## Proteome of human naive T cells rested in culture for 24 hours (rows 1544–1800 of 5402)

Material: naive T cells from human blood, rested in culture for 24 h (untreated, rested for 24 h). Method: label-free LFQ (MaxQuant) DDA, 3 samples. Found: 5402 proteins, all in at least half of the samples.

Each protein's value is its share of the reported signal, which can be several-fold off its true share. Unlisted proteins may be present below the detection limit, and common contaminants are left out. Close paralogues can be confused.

1544. ARID1A – AT-rich interactive domain-containing protein 1A [O14497]; 72 ppm
1545. COPZ1 – Coatomer subunit zeta-1 [P61923]; 71 ppm
1546. FASN – Fatty acid synthase [P49327]; 71 ppm
1547. PSMD10 – 26S proteasome non-ATPase regulatory subunit 10 [O75832]; 71 ppm
1548. GUK1 – Guanylate kinase [B1ANH0]; 71 ppm
1549. SMARCD2 – SWI/SNF-related matrix-associated actin-dependent regulator of chromatin subfamily D member 2 [Q92925]; 71 ppm
1550. IDH3G – Isocitrate dehydrogenase [NAD] subunit gamma, mitochondrial [P51553]; 71 ppm
1551. MAP1S – Microtubule-associated protein 1S [Q66K74]; 71 ppm
1552. GALT – Galactose-1-phosphate uridylyltransferase [P07902]; 71 ppm
1553. PRKCQ – Protein kinase C theta type [Q04759]; 71 ppm
1554. CROCC – Rootletin [Q5TZA2]; 71 ppm
1555. LMNA – Prelamin-A/C [P02545]; 71 ppm
1556. OARD1 – ADP-ribose glycohydrolase OARD1 [Q9Y530]; 71 ppm
1557. TSC22D4 – TSC22 domain family protein 4 [Q9Y3Q8]; 71 ppm
1558. RIN3 – Ras and Rab interactor 3 [Q8TB24]; 71 ppm
1559. GNG2 – Guanine nucleotide-binding protein G(I)/G(S)/G(O) subunit gamma-2 [P59768]; 71 ppm
1560. PIK3CB – Phosphatidylinositol 4,5-bisphosphate 3-kinase catalytic subunit beta isoform [P42338]; 71 ppm
1561. TMX4 – Thioredoxin-related transmembrane protein 4 [Q9H1E5]; 71 ppm
1562. ACO1 – Cytoplasmic aconitate hydratase [P21399]; 71 ppm
1563. FADD – FAS-associated death domain protein [Q13158]; 70 ppm
1564. MRM1 – rRNA methyltransferase 1, mitochondrial [Q6IN84]; 70 ppm
1565. TF – Serotransferrin [P02787]; 70 ppm, found in 2 of 3
1566. TIMM9 – Mitochondrial import inner membrane translocase subunit Tim9 [Q9Y5J7]; 70 ppm
1567. ATL3 – Atlastin-3 [Q6DD88]; 70 ppm
1568. LYPLA1 – Acyl-protein thioesterase 1 [O75608]; 70 ppm
1569. GAK – Cyclin-G-associated kinase [O14976]; 70 ppm
1570. NDUFS5 – NADH dehydrogenase [ubiquinone] iron-sulfur protein 5 [O43920]; 69 ppm
1571. DNAJC13 – DnaJ homolog subfamily C member 13 [O75165]; 69 ppm
1572. CD47 – Leukocyte surface antigen CD47 [Q08722]; 69 ppm
1573. LEF1 – Lymphoid enhancer-binding factor 1 [Q9UJU2]; 69 ppm
1574. FAM3C – Protein FAM3C [Q92520]; 69 ppm, found in 2 of 3
1575. APPL1 – DCC-interacting protein 13-alpha [Q9UKG1]; 69 ppm
1576. B4DLN1 – Mitochondrial dicarboxylate carrier; 69 ppm
1577. UBR1 – E3 ubiquitin-protein ligase UBR1 [Q8IWV7]; 69 ppm
1578. NEK7 – Serine/threonine-protein kinase Nek7 [Q8TDX7]; 69 ppm
1579. ARRB1 – Beta-arrestin-1 [P49407]; 69 ppm
1580. WASF2 – Actin-binding protein WASF2 [Q9Y6W5]; 69 ppm
1581. ARHGEF2 – Rho guanine nucleotide exchange factor 2 [Q92974]; 69 ppm
1582. SMAP2 – Stromal membrane-associated protein 2 [Q8WU79]; 69 ppm
1583. SNX9 – Sorting nexin-9 [Q9Y5X1]; 68 ppm
1584. POLR2H – DNA-directed RNA polymerases I, II, and III subunit RPABC3 [P52434]; 68 ppm
1585. CBL – E3 ubiquitin-protein ligase CBL [P22681]; 68 ppm
1586. ECI2 – Enoyl-CoA delta isomerase 2 [O75521]; 68 ppm
1587. PPM1B – Protein phosphatase 1B [O75688]; 68 ppm
1588. CISD1 – CDGSH iron-sulfur domain-containing protein 1 [Q9NZ45]; 68 ppm
1589. ATP1B3 – Sodium/potassium-transporting ATPase subunit beta-3 [P54709]; 68 ppm
1590. YWHAH – 14-3-3 protein eta [Q04917]; 68 ppm
1591. NMT2 – Glycylpeptide N-tetradecanoyltransferase 2 [O60551]; 68 ppm
1592. PLRG1 – Pleiotropic regulator 1 [O43660]; 68 ppm
1593. ANK3 – Ankyrin-3 [Q12955]; 68 ppm
1594. PPM1A – Protein phosphatase 1A [P35813]; 68 ppm
1595. CD4 – T-cell surface glycoprotein CD4 [P01730]; 67 ppm
1596. ITPA – Inosine triphosphate pyrophosphatase [Q9BY32]; 67 ppm
1597. PCNA – Proliferating cell nuclear antigen [P12004]; 67 ppm
1598. ZC3H4 – Zinc finger CCCH domain-containing protein 4 [Q9UPT8]; 67 ppm
1599. EIF3J – Eukaryotic translation initiation factor 3 subunit J [O75822]; 67 ppm
1600. KPNA6 – Importin subunit alpha-7 [O60684]; 67 ppm
1601. PGRMC2 – Membrane-associated progesterone receptor component 2 [O15173]; 67 ppm
1602. NELFA – Negative elongation factor A [Q9H3P2]; 67 ppm
1603. TACC3 – Transforming acidic coiled-coil-containing protein 3 [Q9Y6A5]; 66 ppm
1604. ALOX5AP – Arachidonate 5-lipoxygenase-activating protein [P20292]; 66 ppm
1605. EIF2A – Eukaryotic translation initiation factor 2A [Q9BY44]; 66 ppm
1606. DCAF13 – DDB1- and CUL4-associated factor 13 [Q9NV06]; 66 ppm
1607. PPIL1 – Peptidyl-prolyl cis-trans isomerase-like 1 [Q9Y3C6]; 66 ppm
1608. SF3B5 – Splicing factor 3B subunit 5 [Q9BWJ5]; 66 ppm
1609. GRPEL1 – GrpE protein homolog 1, mitochondrial [Q9HAV7]; 66 ppm
1610. CHCHD2/CHCHD2P9 – Coiled-coil-helix-coiled-coil-helix domain-containing protein 2 [Q9Y6H1]; 66 ppm
1611. NIPSNAP2 – Protein NipSnap homolog 2 [O75323]; 66 ppm
1612. PPP3CB – Serine/threonine-protein phosphatase 2B catalytic subunit beta isoform [P16298]; 66 ppm
1613. DTYMK – Thymidylate kinase [P23919]; 66 ppm
1614. PFDN6 – Prefoldin subunit 6 [O15212]; 66 ppm
1615. WDR36 – WD repeat-containing protein 36 [Q8NI36]; 66 ppm
1616. MMS19 – MMS19 nucleotide excision repair protein homolog [Q96T76]; 65 ppm
1617. UBE2M – NEDD8-conjugating enzyme Ubc12 [P61081]; 65 ppm
1618. GATAD2B – Transcriptional repressor p66-beta [Q8WXI9]; 65 ppm
1619. GYG1 – Glycogenin-1 [P46976]; 65 ppm
1620. TAF2 – Transcription initiation factor TFIID subunit 2 [Q6P1X5]; 65 ppm
1621. NDUFA7 – NADH dehydrogenase [ubiquinone] 1 alpha subcomplex subunit 7 [O95182]; 65 ppm
1622. TNIK – TRAF2 and NCK-interacting protein kinase [Q9UKE5]; 65 ppm
1623. STING1 – Stimulator of interferon genes protein [Q86WV6]; 65 ppm
1624. BDH1 – D-beta-hydroxybutyrate dehydrogenase, mitochondrial [Q02338]; 65 ppm
1625. UPP1 – Uridine phosphorylase 1 [Q16831]; 65 ppm
1626. UBA7 – Ubiquitin-like modifier-activating enzyme 7 [P41226]; 65 ppm
1627. DUT – Deoxyuridine 5'-triphosphate nucleotidohydrolase, mitochondrial [P33316]; 65 ppm
1628. BUD31 – Protein BUD31 homolog [P41223]; 65 ppm
1629. HIBCH – 3-hydroxyisobutyryl-CoA hydrolase, mitochondrial [Q6NVY1]; 65 ppm
1630. MCCC1 – Methylcrotonoyl-CoA carboxylase subunit alpha, mitochondrial [Q96RQ3]; 65 ppm
1631. IPCEF1 – Interactor protein for cytohesin exchange factors 1 [Q8WWN9]; 64 ppm
1632. TECPR1 – Tectonin beta-propeller repeat-containing protein 1 [Q7Z6L1]; 64 ppm
1633. NDUFA6 – NADH dehydrogenase [ubiquinone] 1 alpha subcomplex subunit 6 [P56556]; 64 ppm
1634. ARL8A – ADP-ribosylation factor-like protein 8A [Q96BM9]; 64 ppm
1635. DYNC1I2 – Cytoplasmic dynein 1 intermediate chain 2 [Q13409]; 64 ppm
1636. TRIM22 – E3 ubiquitin-protein ligase TRIM22 [Q8IYM9]; 64 ppm
1637. ACTR1B – Beta-centractin [P42025]; 64 ppm
1638. GPX3 – Glutathione peroxidase 3 [P22352]; 64 ppm
1639. LYAR – Cell growth-regulating nucleolar protein [Q9NX58]; 64 ppm
1640. THOC5 – THO complex subunit 5 [Q13769]; 64 ppm
1641. CD3D – T-cell surface glycoprotein CD3 delta chain [P04234]; 64 ppm
1642. PRP4K – Serine/threonine-protein kinase PRP4 homolog [Q13523]; 64 ppm
1643. EIF1AX – Eukaryotic translation initiation factor 1A, X-chromosomal [P47813]; 64 ppm
1644. ARMT1 – Damage-control phosphatase ARMT1 [Q9H993]; 64 ppm
1645. DDX27 – Probable ATP-dependent RNA helicase DDX27 [Q96GQ7]; 64 ppm
1646. IKBKB – Inhibitor of nuclear factor kappa-B kinase subunit beta [O14920]; 64 ppm
1647. UQCRH – Cytochrome b-c1 complex subunit 6, mitochondrial [P07919]; 64 ppm
1648. PCIF1 – mRNA (2'-O-methyladenosine-N(6)-)-methyltransferase [Q9H4Z3]; 64 ppm
1649. STIM1 – Stromal interaction molecule 1 [Q13586]; 64 ppm
1650. AQR – RNA helicase aquarius [O60306]; 64 ppm
1651. GABPA – GA-binding protein alpha chain [Q06546]; 63 ppm
1652. PRRC1 – Protein PRRC1 [Q96M27]; 63 ppm
1653. SEC23IP – SEC23-interacting protein [Q9Y6Y8]; 63 ppm
1654. RAB8A – Ras-related protein Rab-8A [P61006]; 63 ppm
1655. FABP5 – Fatty acid-binding protein 5 [Q01469]; 63 ppm
1656. ABR – Active breakpoint cluster region-related protein [Q12979]; 63 ppm
1657. GSDMD – Gasdermin-D [P57764]; 63 ppm
1658. MORC3 – MORC family CW-type zinc finger protein 3 [Q14149]; 63 ppm
1659. BLVRA – Biliverdin reductase A [P53004]; 63 ppm
1660. GALK1 – Galactokinase [P51570]; 63 ppm
1661. PRRC2C – Protein PRRC2C [Q9Y520]; 63 ppm
1662. BCAT2 – Branched-chain-amino-acid aminotransferase, mitochondrial [O15382]; 62 ppm
1663. CNPY2 – Protein canopy homolog 2 [Q9Y2B0]; 62 ppm
1664. USP15 – Ubiquitin carboxyl-terminal hydrolase 15 [Q9Y4E8]; 62 ppm
1665. DDX56 – Probable ATP-dependent RNA helicase DDX56 [Q9NY93]; 62 ppm
1666. NUP153 – Nuclear pore complex protein Nup153 [P49790]; 62 ppm
1667. ARIH1 – E3 ubiquitin-protein ligase ARIH1 [Q9Y4X5]; 62 ppm
1668. RAB3GAP2 – Rab3 GTPase-activating protein non-catalytic subunit [Q9H2M9]; 62 ppm
1669. SCP2 – Sterol carrier protein 2 [P22307]; 62 ppm
1670. LSM14A – Protein LSM14 homolog A [Q8ND56]; 62 ppm
1671. THOP1 – Thimet oligopeptidase [P52888]; 62 ppm
1672. TMA7/TMA7B – Translation machinery-associated protein 7 [Q9Y2S6]; 62 ppm
1673. SDCBP – Syntenin-1 [O00560]; 62 ppm
1674. CLINT1 – Clathrin interactor 1 [Q14677]; 62 ppm
1675. DOCK9 – Dedicator of cytokinesis 9 [A0A088AWN3]; 61 ppm
1676. UBQLN4 – Ubiquilin-4 [Q9NRR5]; 61 ppm
1677. FRG1 – Protein FRG1 [Q14331]; 61 ppm
1678. JAK1 – Tyrosine-protein kinase JAK1 [P23458]; 61 ppm
1679. SERPINA3 – Alpha-1-antichymotrypsin [P01011]; 61 ppm
1680. TNPO3 – Transportin-3 [Q9Y5L0]; 61 ppm
1681. EXOSC2 – Exosome complex component RRP4 [Q13868]; 61 ppm
1682. RUFY1 – RUN and FYVE domain-containing protein 1 [Q96T51]; 61 ppm
1683. CPSF3 – Cleavage and polyadenylation specificity factor subunit 3 [Q9UKF6]; 61 ppm
1684. TAOK3 – Serine/threonine-protein kinase TAO3 [Q9H2K8]; 61 ppm
1685. NDUFA12 – NADH dehydrogenase [ubiquinone] 1 alpha subcomplex subunit 12 [Q9UI09]; 61 ppm
1686. NDUFS6 – NADH dehydrogenase [ubiquinone] iron-sulfur protein 6, mitochondrial [O75380]; 61 ppm
1687. SUMO1 – Small ubiquitin-related modifier 1 [P63165]; 61 ppm
1688. GTPBP4 – GTP-binding protein 4 [Q9BZE4]; 61 ppm
1689. OGFR – Opioid growth factor receptor [Q9NZT2]; 61 ppm
1690. OPTN – Optineurin [Q96CV9]; 61 ppm
1691. MOB3A – MOB kinase activator 3A [Q96BX8]; 61 ppm
1692. SETD1A – Histone-lysine N-methyltransferase SETD1A [O15047]; 61 ppm
1693. TRAP1 – Heat shock protein 75 kDa, mitochondrial [Q12931]; 61 ppm
1694. MTX2 – Metaxin-2 [O75431]; 60 ppm
1695. UCHL3 – Ubiquitin carboxyl-terminal hydrolase isozyme L3 [P15374]; 60 ppm
1696. NUP107 – Nuclear pore complex protein Nup107 [P57740]; 60 ppm
1697. ATP6V1E1 – V-type proton ATPase subunit E 1 [P36543]; 60 ppm
1698. SAP18 – Histone deacetylase complex subunit SAP18 [O00422]; 60 ppm
1699. PPM1F – Protein phosphatase 1F [P49593]; 60 ppm
1700. CIAPIN1 – Anamorsin [Q6FI81]; 60 ppm
1701. ARF5 – ADP-ribosylation factor 5 [P84085]; 60 ppm
1702. DNMT1 – DNA (cytosine-5)-methyltransferase 1 [P26358]; 60 ppm
1703. ASH2L – Set1/Ash2 histone methyltransferase complex subunit ASH2 [Q9UBL3]; 60 ppm
1704. ISOC2 – Isochorismatase domain-containing protein 2 [Q96AB3]; 60 ppm
1705. PRMT5 – Protein arginine N-methyltransferase 5 [O14744]; 60 ppm
1706. ARFGEF1 – Brefeldin A-inhibited guanine nucleotide-exchange protein 1 [Q9Y6D6]; 60 ppm
1707. OCIAD2 – OCIA domain-containing protein 2 [Q56VL3]; 59 ppm
1708. HERC4 – Probable E3 ubiquitin-protein ligase HERC4 [Q5GLZ8]; 59 ppm
1709. MAPK14 – Mitogen-activated protein kinase 14 [Q16539]; 59 ppm
1710. HDDC2 – 5'-deoxynucleotidase HDDC2 [Q7Z4H3]; 59 ppm
1711. XPNPEP1 – Xaa-Pro aminopeptidase 1 [Q9NQW7]; 59 ppm
1712. ATP5ME – ATP synthase F(0) complex subunit e, mitochondrial [P56385]; 59 ppm
1713. CHTOP – Chromatin target of PRMT1 protein [Q9Y3Y2]; 59 ppm
1714. CHMP1B – Charged multivesicular body protein 1b [Q7LBR1]; 59 ppm
1715. CIRBP – Cold-inducible RNA-binding protein [Q14011]; 59 ppm
1716. BAG6 – Large proline-rich protein BAG6 [P46379]; 59 ppm
1717. ATP5F1D – ATP synthase F(1) complex subunit delta, mitochondrial [P30049]; 59 ppm
1718. EPS15 – Epidermal growth factor receptor substrate 15 [P42566]; 59 ppm
1719. C6 – Complement component C6 [P13671]; 59 ppm, found in 2 of 3
1720. NUP88 – Nuclear pore complex protein Nup88 [Q99567]; 59 ppm
1721. FN3KRP – Ketosamine-3-kinase [Q9HA64]; 59 ppm
1722. NFS1 – Cysteine desulfurase [Q9Y697]; 59 ppm
1723. PRPF38B – Pre-mRNA-splicing factor 38B [Q5VTL8]; 59 ppm
1724. PGM2L1 – Glucose 1,6-bisphosphate synthase [Q6PCE3]; 59 ppm
1725. KGD4 – Alpha-ketoglutarate dehydrogenase component 4 [P82909]; 59 ppm
1726. OCIAD1 – OCIA domain-containing protein 1 [Q9NX40]; 59 ppm
1727. XAB2 – Pre-mRNA-splicing factor SYF1 [Q9HCS7]; 59 ppm
1728. BCKDHA – 2-oxoisovalerate dehydrogenase subunit alpha, mitochondrial [P12694]; 59 ppm
1729. OVCA2 – Esterase OVCA2 [Q8WZ82]; 58 ppm
1730. PHF1 – PHD finger protein 1 [O43189]; 58 ppm
1731. GOLGA3 – Golgin subfamily A member 3 [Q08378]; 58 ppm
1732. PPCS – Phosphopantothenate--cysteine ligase [Q9HAB8]; 58 ppm
1733. CFH – Complement factor H [P08603]; 58 ppm
1734. SPCS2 – Signal peptidase complex subunit 2 [Q15005]; 58 ppm
1735. EEF1E1 – Eukaryotic translation elongation factor 1 epsilon-1 [O43324]; 58 ppm
1736. DENND1C – DENN domain-containing protein 1C [Q8IV53]; 58 ppm
1737. RBM15 – RNA-binding protein 15 [Q96T37]; 58 ppm
1738. DENND2D – DENN domain-containing protein 2D [Q9H6A0]; 58 ppm
1739. APOF – Apolipoprotein F [Q13790]; 58 ppm, found in 2 of 3
1740. CFB – Complement factor B [P00751]; 58 ppm, found in 2 of 3
1741. CSNK2A2 – Casein kinase II subunit alpha' [P19784]; 58 ppm
1742. ZC3H18 – Zinc finger CCCH domain-containing protein 18 [Q86VM9]; 58 ppm
1743. SIPA1 – Signal-induced proliferation-associated protein 1 [Q96FS4]; 58 ppm
1744. XPOT – Exportin-T [O43592]; 58 ppm
1745. A0A1W2PRB8 – Cofactor required for Sp1 transcriptional activation subunit 6; 58 ppm
1746. SUPV3L1 – ATP-dependent RNA helicase SUPV3L1, mitochondrial [Q8IYB8]; 58 ppm
1747. GNL3 – Guanine nucleotide-binding protein-like 3 [Q9BVP2]; 58 ppm
1748. PRPF3 – U4/U6 small nuclear ribonucleoprotein Prp3 [O43395]; 58 ppm
1749. ARF4 – ADP-ribosylation factor 4 [P18085]; 58 ppm
1750. UFD1 – Ubiquitin recognition factor in ER-associated degradation protein 1 [Q92890]; 57 ppm
1751. C1QB – Complement C1q subcomponent subunit B [P02746]; 57 ppm
1752. SNX1 – Sorting nexin-1 [Q13596]; 57 ppm
1753. SPCS3 – Signal peptidase complex subunit 3 [P61009]; 57 ppm
1754. TGFBR2 – TGF-beta receptor type-2 [P37173]; 57 ppm
1755. LIG3 – DNA ligase 3 [P49916]; 57 ppm
1756. NAA50 – N-alpha-acetyltransferase 50 [Q9GZZ1]; 57 ppm
1757. MIX23 – Protein MIX23 [Q4VC31]; 57 ppm
1758. PTPN1 – Tyrosine-protein phosphatase non-receptor type 1 [P18031]; 57 ppm
1759. MMUT – Methylmalonyl-CoA mutase, mitochondrial [P22033]; 57 ppm
1760. KYAT3 – Kynurenine--oxoglutarate transaminase 3 [Q6YP21]; 57 ppm
1761. RPS6KA5 – Ribosomal protein S6 kinase alpha-5 [O75582]; 57 ppm
1762. NIPBL – Nipped-B-like protein [Q6KC79]; 57 ppm
1763. COPS7B – COP9 signalosome complex subunit 7b [Q9H9Q2]; 57 ppm
1764. IRAK4 – Interleukin-1 receptor-associated kinase 4 [Q9NWZ3]; 56 ppm
1765. RBM10 – RNA-binding protein 10 [P98175]; 56 ppm
1766. SCAF4 – SR-related and CTD-associated factor 4 [O95104]; 56 ppm
1767. RIC8A – Chaperone Ric-8A [Q9NPQ8]; 56 ppm
1768. PMPCA – Mitochondrial-processing peptidase subunit alpha [Q10713]; 56 ppm
1769. PLAA – Phospholipase A-2-activating protein [Q9Y263]; 56 ppm
1770. SKIC2 – Superkiller complex protein 2 [Q15477]; 56 ppm
1771. DGUOK – Deoxyguanosine kinase, mitochondrial [Q16854]; 56 ppm
1772. KRR1 – KRR1 small subunit processome component homolog [Q13601]; 56 ppm
1773. ENGASE – Cytosolic endo-beta-N-acetylglucosaminidase [Q8NFI3]; 56 ppm
1774. BMS1 – Ribosome biogenesis protein BMS1 homolog [Q14692]; 56 ppm
1775. SAMM50 – Sorting and assembly machinery component 50 homolog [Q9Y512]; 55 ppm
1776. DDX41 – Probable ATP-dependent RNA helicase DDX41 [Q9UJV9]; 55 ppm
1777. THNSL1 – Threonine synthase-like 1 [Q8IYQ7]; 55 ppm
1778. PARVG – Gamma-parvin [Q9HBI0]; 55 ppm
1779. DERA – Deoxyribose-phosphate aldolase [Q9Y315]; 55 ppm
1780. UQCRQ – Cytochrome b-c1 complex subunit 8 [O14949]; 55 ppm
1781. UPF2 – Regulator of nonsense transcripts 2 [Q9HAU5]; 55 ppm
1782. CSTF1 – Cleavage stimulation factor subunit 1 [Q05048]; 55 ppm
1783. ATG5 – Autophagy protein 5 [Q9H1Y0]; 55 ppm
1784. MAPK3 – Mitogen-activated protein kinase 3 [P27361]; 55 ppm
1785. MYG1 – MYG1 exonuclease [Q9HB07]; 55 ppm
1786. NDUFB4 – NADH dehydrogenase [ubiquinone] 1 beta subcomplex subunit 4 [O95168]; 55 ppm
1787. MSH2 – DNA mismatch repair protein Msh2 [P43246]; 54 ppm
1788. RAB21 – Ras-related protein Rab-21 [Q9UL25]; 54 ppm
1789. SCFD1 – Sec1 family domain-containing protein 1 [Q8WVM8]; 54 ppm
1790. DPF2 – Zinc finger protein ubi-d4 [Q92785]; 54 ppm
1791. ISOC1 – Isochorismatase domain-containing protein 1 [Q96CN7]; 54 ppm
1792. GORASP2 – Golgi reassembly-stacking protein 2 [Q9H8Y8]; 54 ppm
1793. RGS14 – Regulator of G-protein signaling 14 [O43566]; 54 ppm
1794. WDR7 – WD repeat-containing protein 7 [Q9Y4E6]; 54 ppm
1795. VRK1 – Serine/threonine-protein kinase VRK1 [Q99986]; 54 ppm
1796. SLC25A20 – Mitochondrial carnitine/acylcarnitine carrier protein [O43772]; 54 ppm
1797. SNW1 – SNW domain-containing protein 1 [Q13573]; 54 ppm
1798. CARMIL2 – Capping protein, Arp2/3 and myosin-I linker protein 2 [Q6F5E8]; 54 ppm
1799. WDR3 – WD repeat-containing protein 3 [Q9UNX4]; 54 ppm
1800. MDC1 – Mediator of DNA damage checkpoint protein 1 [Q14676]; 53 ppm